## PF3D7_1317700 (Uncharacterized protein) in Plasmodium falciparum

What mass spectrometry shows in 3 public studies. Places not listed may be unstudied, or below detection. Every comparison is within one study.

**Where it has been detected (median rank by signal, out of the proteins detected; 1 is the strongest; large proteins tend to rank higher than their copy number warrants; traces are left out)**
- cultured cells — no. 830 of 3500 (1 study)
- asexual blood stage (Plasmodium falciparum with Homo sapiens) — no. 2000 of 5900 (1 study)
- gametocytes — no. 2800 of 4300 (1 study)